**Cnksr1, Connector enhancer of kinase suppressor of Ras 1 in Mus musculus**

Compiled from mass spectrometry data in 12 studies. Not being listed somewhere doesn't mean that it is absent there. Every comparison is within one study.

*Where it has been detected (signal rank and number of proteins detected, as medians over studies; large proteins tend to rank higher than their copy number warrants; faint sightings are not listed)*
* skeletal muscle | rank 2000 of 3600 (3 studies, 1900 to 2200)
* soleus muscle | rank 2300 of 3900 (2 studies, 1700 to 3000)
* quadriceps muscle | rank 2600 of 4700 (2 studies, 2100 to 3100)
* distal colon | rank 3000 of 6000 (1 study)
* ileum | rank 3100 of 6100 (1 study)
* proximal colon | rank 3100 of 5900 (1 study)
* gastrocnemius muscle | rank 2800 of 4700 (2 studies, 2800 to 2900)
* lung | rank 5600 of 8800 (2 studies, 5500 to 5700)
* intestine | rank 5400 of 8000 (1 study)

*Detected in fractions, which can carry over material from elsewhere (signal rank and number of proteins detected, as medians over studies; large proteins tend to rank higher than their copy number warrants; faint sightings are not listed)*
* gonadal white adipocytes, culture medium | rank 1900 of 6900 (1 study)

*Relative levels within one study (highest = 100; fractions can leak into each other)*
* skeletal muscle 100, large intestine 16, stomach 14, lung 11

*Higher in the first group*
* Rbm20 knockout vs wild type [NP-40 soluble fraction of left ventricles of 14-17 week old mice]: 2.5× (n=4)

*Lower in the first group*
* p300/CBP double knockout (day 3) vs wild type [tibialis anterior skeletal muscle of adult mice]: 1.4× (n=3)
* p300/CBP double knockout (day 5) vs wild type [tibialis anterior skeletal muscle of adult mice]: 1.5× (n=3)